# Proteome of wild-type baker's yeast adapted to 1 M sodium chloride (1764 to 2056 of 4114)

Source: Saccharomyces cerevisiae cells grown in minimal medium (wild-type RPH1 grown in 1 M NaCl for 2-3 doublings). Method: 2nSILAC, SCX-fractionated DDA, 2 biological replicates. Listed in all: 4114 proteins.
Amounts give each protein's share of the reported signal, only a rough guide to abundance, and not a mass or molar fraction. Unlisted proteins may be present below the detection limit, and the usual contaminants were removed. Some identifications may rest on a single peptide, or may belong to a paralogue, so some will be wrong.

* SDO1 Ribosome maturation protein SDO1	24 ppm
* YML082W Putative cystathionine gamma-synthase YML082W	24 ppm
* BUL2 Ubiquitin ligase-binding protein BUL2	24 ppm
* AGP1 General amino acid permease AGP1	24 ppm
* HSL7 Protein arginine N-methyltransferase HSL7	24 ppm
* SUA5 Threonylcarbamoyl-AMP synthase	24 ppm
* CMS1 Protein CMS1	24 ppm
* SNZ1 Pyridoxal 5'-phosphate synthase subunit SNZ1	24 ppm
* PRI2 DNA primase large subunit	24 ppm
* SBH1 Protein transport protein SBH1	24 ppm
* GET2 Golgi to ER traffic protein 2	23 ppm
* MRPL49 Large ribosomal subunit protein bL21m	23 ppm
* DFM1 DER1-like family member protein 1	23 ppm
* ATP15 ATP synthase subunit epsilon, mitochondrial	23 ppm
* DUT1 Deoxyuridine 5'-triphosphate nucleotidohydrolase	23 ppm
* JSN1 Protein JSN1	23 ppm
* THO1 Protein THO1	23 ppm
* OTU1 Ubiquitin thioesterase OTU1	23 ppm
* EMW1 Essential for maintenance of the cell wall protein 1	23 ppm
* NPA3 GPN-loop GTPase 1	23 ppm
* DRE2 Fe-S cluster assembly protein DRE2	23 ppm
* TRZ1 Ribonuclease Z	23 ppm
* SDH8 Succinate dehydrogenase assembly factor 4, mitochondrial	23 ppm
* RTG3 Retrograde regulation protein 3	23 ppm
* XPT1 Xanthine phosphoribosyltransferase 1	23 ppm
* ADH5 Alcohol dehydrogenase 5	23 ppm
* LCB4 Sphingoid long chain base kinase 4	23 ppm
* YGR250C Uncharacterized RNA-binding protein YGR250C	23 ppm
* PEX19 Peroxisomal membrane protein import receptor PEX19	23 ppm
* IAH1 Isoamyl acetate-hydrolyzing esterase	23 ppm
* UBC9 SUMO-conjugating enzyme UBC9	23 ppm
* DUG2 Probable di- and tripeptidase DUG2	23 ppm
* SAP155 SIT4-associating protein SAP155	23 ppm
* NUC1 Mitochondrial nuclease	23 ppm
* YAP1801 Clathrin coat assembly protein AP180A	23 ppm
* GYL1 Probable GTPase-activating protein GYL1	23 ppm
* NSA2 Ribosome biogenesis protein NSA2	23 ppm
* PHB1 Prohibitin-1	23 ppm
* MCX1 ATP-dependent clpX-like chaperone, mitochondrial	22 ppm
* RRP46 Exosome complex component RRP46	22 ppm
* CDC24 Cell division control protein 24	22 ppm
* RPA12 DNA-directed RNA polymerase I subunit RPA12	22 ppm
* ERV41 ER-derived vesicles protein ERV41	22 ppm
* PCF11 Protein PCF11	22 ppm
* AVT1 Vacuolar amino acid transporter 1	22 ppm
* CPA1 Carbamoyl phosphate synthase arginine-specific small chain	22 ppm
* ERP2 Protein ERP2	22 ppm
* CAN1 Arginine permease CAN1	22 ppm
* NUP84 Nucleoporin NUP84	22 ppm
* WHI4 Protein WHI4	22 ppm
* UTP5 U3 small nucleolar RNA-associated protein 5	22 ppm
* TMA16 Translation machinery-associated protein 16	22 ppm
* RPA34 DNA-directed RNA polymerase I subunit RPA34	22 ppm
* TMC1 AN1-type zinc finger protein TMC1	22 ppm
* SEC3 Exocyst complex component SEC3	22 ppm
* EMC3 ER membrane protein complex subunit 3	22 ppm
* YET3 Endoplasmic reticulum transmembrane protein 3	22 ppm
* FKH1 Fork head protein homolog 1	22 ppm
* GCD7 Translation initiation factor eIF2B subunit beta	22 ppm
* UTP18 U3 small nucleolar RNA-associated protein 18	22 ppm
* VPS30 Vacuolar protein sorting-associated protein 30	22 ppm
* PRS2 Ribose-phosphate pyrophosphokinase 2	22 ppm
* GPM2 Phosphoglycerate mutase 2	22 ppm
* LCB1 Serine palmitoyltransferase 1	22 ppm
* DPL1 Sphingosine-1-phosphate lyase	22 ppm
* DBP8 ATP-dependent RNA helicase DBP8	22 ppm
* ERP5 Protein ERP5	22 ppm
* CSE1 Importin alpha re-exporter	22 ppm
* PAI3 Protease A inhibitor 3	22 ppm
* TRM3 tRNA (guanosine(18)-2'-O)-methyltransferase	22 ppm
* GCN2 eIF-2-alpha kinase GCN2	22 ppm
* POL5 rDNA transcriptional regulator POL5	22 ppm
* RPB10 DNA-directed RNA polymerases I, II, and III subunit RPABC5	22 ppm
* CAB2 Phosphopantothenate--cysteine ligase CAB2	22 ppm
* DCP1 mRNA-decapping enzyme subunit 1	22 ppm
* PSK1 Serine/threonine-protein kinase PSK1	21 ppm
* SOL2 6-phosphogluconolactonase-like protein 2	21 ppm
* RRP9 Ribosomal RNA-processing protein 9	21 ppm
* HIS6 1-(5-phosphoribosyl)-5-[(5-phosphoribosylamino)methylideneamino] imidazole-4-carboxamide isomerase	21 ppm
* VTS1 RNA-binding protein VTS1	21 ppm
* KAP104 Importin subunit beta-2	21 ppm
* TMA46 Translation machinery-associated protein 46	21 ppm
* MPD2 Protein disulfide isomerase MPD2	21 ppm
* RSC6 Chromatin structure-remodeling complex protein RSC6	21 ppm
* EFG1 rRNA-processing protein EFG1	21 ppm
* RCN1 Calcipressin-like protein	21 ppm
* YVH1 Tyrosine-protein phosphatase YVH1	21 ppm
* ALG5 Dolichyl-phosphate beta-glucosyltransferase	21 ppm
* RPO41 DNA-directed RNA polymerase, mitochondrial	21 ppm
* GYP5 GTPase-activating protein GYP5	21 ppm
* UBX3 UBX domain-containing protein 3	21 ppm
* CUP1-1 Copper metallothionein 1-1	21 ppm
* NOP4 Nucleolar protein 4	21 ppm
* FPS1 Glycerol uptake/efflux facilitator protein	21 ppm
* GCN5 Histone acetyltransferase GCN5	21 ppm
* ALG13 UDP-N-acetylglucosamine transferase subunit ALG13	21 ppm
* MCM2 DNA replication licensing factor MCM2	21 ppm
* YIR035C Uncharacterized oxidoreductase YIR035C	21 ppm
* ODC2 Mitochondrial 2-oxodicarboxylate carrier 2	21 ppm
* SPT15 TATA-box-binding protein	21 ppm
* RPC53 DNA-directed RNA polymerase III subunit RPC4	21 ppm
* YFR018C Uncharacterized protein YFR018C	21 ppm
* UFD1 Ubiquitin fusion degradation protein 1	21 ppm
* DDI1 DNA damage-inducible protein 1	21 ppm
* SEC20 Protein transport protein SEC20	21 ppm
* NRK1 Nicotinamide riboside kinase	21 ppm
* PHO23 Transcriptional regulatory protein PHO23	20 ppm
* BPT1 Bile pigment transporter 1	20 ppm
* SEC61 Protein transport protein SEC61	20 ppm
* SEC62 Translocation protein SEC62	20 ppm
* YOR289W Uncharacterized protein YOR289W	20 ppm
* CAB5 Dephospho-CoA kinase CAB5	20 ppm
* YAE1 Protein YAE1	20 ppm
* COS2 Protein COS2	20 ppm
* NUP188 Nucleoporin NUP188	20 ppm
* ZDS1 Protein ZDS1	20 ppm
* SER2 Phosphoserine phosphatase	20 ppm
* DPH2 2-(3-amino-3-carboxypropyl)histidine synthase subunit 2	20 ppm
* YIM1 Protein YIM1	20 ppm
* NUP49 Nucleoporin NUP49/NSP49	20 ppm
* GLG2 Glycogenin-2	20 ppm
* SGM1 Protein SGM1	20 ppm
* KRI1 Protein KRI1	20 ppm
* SGF73 SAGA complex subunit SGF73	20 ppm
* KHA1 K(+)/H(+) antiporter 1	20 ppm
* MSC7 Putative aldehyde dehydrogenase-like protein YHR039C	20 ppm
* GSH1 Glutamate--cysteine ligase	20 ppm
* MKT1 Post-transcriptional regulator MKT1	20 ppm
* TPO3 Polyamine transporter 3	20 ppm
* URE2 Transcriptional regulator URE2	20 ppm
* PRM15 Phosphoribomutase	20 ppm
* NUP192 Nucleoporin NUP192	20 ppm
* MIC12 MICOS complex subunit MIC12	20 ppm
* ZRT3 Zinc-regulated transporter 3	20 ppm
* TIM13 Mitochondrial import inner membrane translocase subunit TIM13	20 ppm
* ATP14 ATP synthase subunit H, mitochondrial	20 ppm
* SSK1 Osmolarity two-component system protein SSK1	20 ppm
* MVB12 Multivesicular body sorting factor 12	20 ppm
* ATG8 Autophagy-related protein 8	20 ppm
* DFR1 Dihydrofolate reductase	19 ppm
* SWD2 COMPASS component SWD2	19 ppm
* CEG1 mRNA-capping enzyme subunit alpha	19 ppm
* BUD22 Bud site selection protein 22	19 ppm
* TVP18 Golgi apparatus membrane protein TVP18	19 ppm
* RSA4 Ribosome assembly protein 4	19 ppm
* BRR2 Pre-mRNA-splicing helicase BRR2	19 ppm
* MSS4 Phosphatidylinositol 4-phosphate 5-kinase MSS4	19 ppm
* TIM10 Mitochondrial import inner membrane translocase subunit TIM10	19 ppm
* PFS2 Polyadenylation factor subunit 2	19 ppm
* MRPL17 Large ribosomal subunit protein mL46	19 ppm
* SEC4 Ras-related protein SEC4	19 ppm
* BDP1 Transcription factor TFIIIB component B''	19 ppm
* PSE1 Importin subunit beta-3	19 ppm
* AUR1 Inositol phosphorylceramide synthase catalytic subunit AUR1	19 ppm
* PDR17 Phosphatidylinositol transfer protein PDR17	19 ppm
* OXA1 Mitochondrial inner membrane protein OXA1	19 ppm
* BFA1 Mitotic check point protein BFA1	19 ppm
* POL2 DNA polymerase epsilon catalytic subunit A	19 ppm
* PXR1 Protein PXR1	19 ppm
* PBP2 PAB1-binding protein 2	19 ppm
* YRB2 Ran-specific GTPase-activating protein 2	19 ppm
* NHP10 Non-histone protein 10	19 ppm
* TMT1 Trans-aconitate 3-methyltransferase	19 ppm
* ORM1 Protein ORM1	19 ppm
* YPR114W Uncharacterized TLC domain-containing protein YPR114W	19 ppm
* RHO3 GTP-binding protein RHO3	19 ppm
* MSC6 Meiotic sister-chromatid recombination protein 6, mitochondrial	19 ppm
* ORC2 Origin recognition complex subunit 2	19 ppm
* SET3 SET domain-containing protein 3	18 ppm
* RUD3 GRIP domain-containing protein RUD3	18 ppm
* OCH1 Initiation-specific alpha-1,6-mannosyltransferase	18 ppm
* YCL042W Putative uncharacterized protein YCL042W	18 ppm
* PDS5 Sister chromatid cohesion protein PDS5	18 ppm
* END3 Actin cytoskeleton-regulatory complex protein END3	18 ppm
* TIM9 Mitochondrial import inner membrane translocase subunit TIM9	18 ppm
* ISW2 ISWI chromatin-remodeling complex ATPase ISW2	18 ppm
* SKT5 Chitin synthase regulator SKT5	18 ppm
* SED4 Putative guanine nucleotide-exchange factor SED4	18 ppm
* MKC7 Aspartic proteinase MKC7	18 ppm
* AIM23 Altered inheritance of mitochondria protein 23, mitochondrial	18 ppm
* SEC72 Translocation protein SEC72	18 ppm
* GCD10 tRNA (adenine(58)-N(1))-methyltransferase non-catalytic subunit TRM6	18 ppm
* TFA1 Transcription initiation factor IIE subunit alpha	18 ppm
* FMP25 Protein FMP25, mitochondrial	18 ppm
* STE6 Alpha-factor-transporting ATPase	18 ppm
* NUP170 Nucleoporin NUP170	18 ppm
* ERV1 Mitochondrial FAD-linked sulfhydryl oxidase ERV1	18 ppm
* YDR061W Uncharacterized ABC transporter ATP-binding protein YDR061W	18 ppm
* YLR419W Putative ATP-dependent RNA helicase YLR419W	18 ppm
* SYO1 Synchronized import protein 1	18 ppm
* STT3 Dolichyl-diphosphooligosaccharide--protein glycosyltransferase subunit STT3	18 ppm
* CHS1 Chitin synthase 1	18 ppm
* CDC26 Anaphase-promoting complex subunit CDC26	18 ppm
* TLG2 t-SNARE affecting a late Golgi compartment protein 2	18 ppm
* YBL086C Uncharacterized protein YBL086C	18 ppm
* DBP7 ATP-dependent RNA helicase DBP7	18 ppm
* YRO2 Protein YRO2	18 ppm
* CCW14 Covalently-linked cell wall protein 14	18 ppm
* ERP4 Protein ERP4	18 ppm
* EFM1 Protein-lysine N-methyltransferase EFM1	18 ppm
* ERG27 3-keto-steroid reductase ERG27	18 ppm
* YJL016W Uncharacterized protein YJL016W	17 ppm
* RLP24 Ribosome biogenesis protein RLP24	17 ppm
* IRC22 Increased recombination centers protein 22	17 ppm
* FUS3 Mitogen-activated protein kinase FUS3	17 ppm
* RPB5 DNA-directed RNA polymerases I, II, and III subunit RPABC1	17 ppm
* PAP2 Poly(A) RNA polymerase protein 2	17 ppm
* NUP120 Nucleoporin NUP120	17 ppm
* MPH1 ATP-dependent DNA helicase MPH1	17 ppm
* FMP27 Protein FMP27, mitochondrial	17 ppm
* MRS3 Mitochondrial RNA-splicing protein MRS3	17 ppm
* VAM7 Vacuolar morphogenesis protein 7	17 ppm
* RFC2 Replication factor C subunit 2	17 ppm
* SPE2 S-adenosylmethionine decarboxylase proenzyme	17 ppm
* CTF4 DNA polymerase alpha-binding protein	17 ppm
* CAB1 Pantothenate kinase CAB1	17 ppm
* ARP8 Actin-like protein ARP8	17 ppm
* POL30 Proliferating cell nuclear antigen	17 ppm
* SQT1 Ribosome assembly protein SQT1	17 ppm
* PSP1 Protein PSP1	17 ppm
* LGE1 Transcriptional regulatory protein LGE1	17 ppm
* SLX9 Ribosome biogenesis protein SLX9	17 ppm
* VPS35 Vacuolar protein sorting-associated protein 35	17 ppm
* TUB4 Tubulin gamma chain	17 ppm
* SGT1 Protein SGT1	17 ppm
* UBX2 UBX domain-containing protein 2	17 ppm
* LOC1 60S ribosomal subunit assembly/export protein LOC1	17 ppm
* IES4 Ino eighty subunit 4	17 ppm
* FAA3 Long-chain-fatty-acid--CoA ligase 3	17 ppm
* TRM10 tRNA (guanine(9)-N1)-methyltransferase	17 ppm
* TFB6 General transcription and DNA repair factor IIH subunit TFB6	17 ppm
* VMS1 tRNA endonuclease VMS1	17 ppm
* YHR112C Uncharacterized trans-sulfuration enzyme YHR112C	17 ppm
* THG1 tRNA(His) guanylyltransferase	17 ppm
* DSF2 Protein DSF2	17 ppm
* MYO4 Myosin-4	17 ppm
* RIB1 GTP cyclohydrolase-2	16 ppm
* CNS1 Hsp70/Hsp90 co-chaperone CNS1	16 ppm
* TPK2 cAMP-dependent protein kinase type 2	16 ppm
* MAS1 Mitochondrial-processing peptidase subunit beta	16 ppm
* BOI1 BEM1-interacting protein 1	16 ppm
* YJL049W Uncharacterized protein YJL049W	16 ppm
* HAT1 Histone acetyltransferase type B catalytic subunit	16 ppm
* RCL1 rRNA processing protein RCL1	16 ppm
* PDE2 3',5'-cyclic-nucleotide phosphodiesterase 2	16 ppm
* HAT2 Histone acetyltransferase type B subunit 2	16 ppm
* PDR1 Transcription factor PDR1	16 ppm
* PHM7 Phosphate metabolism protein 7	16 ppm
* YDR109C D-ribulokinase YDR109C	16 ppm
* VAN1 Mannan polymerase I complex VAN1 subunit	16 ppm
* POS5 NADH kinase POS5, mitochondrial	16 ppm
* RRP1 Ribosomal RNA-processing protein 1	16 ppm
* RPP1 Ribonuclease P/MRP protein subunit RPP1	16 ppm
* CKS1 Cyclin-dependent kinases regulatory subunit	16 ppm
* NOP53 Ribosome biogenesis protein NOP53	16 ppm
* ELG1 Telomere length regulation protein ELG1	16 ppm
* GOS1 Golgi SNAP receptor complex member 1	16 ppm
* SKY1 Serine/threonine-protein kinase SKY1	16 ppm
* CKA1 Casein kinase II subunit alpha	16 ppm
* MNS1 Endoplasmic reticulum mannosyl-oligosaccharide 1,2-alpha-mannosidase	16 ppm
* EGT2 Protein EGT2	16 ppm
* VMA22 Vacuolar ATPase assembly protein VMA22	16 ppm
* ALG9 Alpha-1,2-mannosyltransferase ALG9	16 ppm
* VSB1 Vacuolar basic amino acid transporter VSB1	16 ppm
* DPH1 2-(3-amino-3-carboxypropyl)histidine synthase subunit 1	16 ppm
* GAL83 SNF1 protein kinase subunit beta-3	16 ppm
* COA6 Cytochrome c oxidase assembly factor 6	16 ppm
* KTI12 Protein KTI12	16 ppm
* APM4 AP-2 complex subunit mu	16 ppm
* SOK1 Protein SOK1	15 ppm
* BUL1 Ubiquitin ligase-binding protein BUL1	15 ppm
* UTR4 Enolase-phosphatase E1	15 ppm
* IWR1 RNA polymerase II nuclear localization protein IWR1	15 ppm
* AFG3 Mitochondrial inner membrane m-AAA protease component YTA10	15 ppm
* MVP1 Sorting nexin MVP1	15 ppm
* SSK2 MAP kinase kinase kinase SSK2	15 ppm
* RPC34 DNA-directed RNA polymerase III subunit RPC6	15 ppm
* STE4 Guanine nucleotide-binding protein subunit beta	15 ppm
* SNF5 SWI/SNF chromatin-remodeling complex subunit SNF5	15 ppm
* SNF7 Vacuolar-sorting protein SNF7	15 ppm
* SMB1 Small nuclear ribonucleoprotein-associated protein B	15 ppm
* IRA2 Inhibitory regulator protein IRA2	15 ppm
* NGG1 SAGA complex subunit NGG1	15 ppm
* YTH1 mRNA 3'-end-processing protein YTH1	15 ppm
* COG6 Conserved oligomeric Golgi complex subunit 6	15 ppm
* SAD1 Pre-mRNA-splicing factor SAD1	15 ppm
* SEC12 Guanine nucleotide-exchange factor SEC12	15 ppm
* SEN1 Helicase SEN1	15 ppm
* TOR1 Serine/threonine-protein kinase TOR1	15 ppm
* MRPL23 Large ribosomal subunit protein uL13m	15 ppm
* MPP6 M-phase phosphoprotein 6 homolog	15 ppm
* SPT2 Protein SPT2	15 ppm
* GAA1 GPI transamidase component GAA1	15 ppm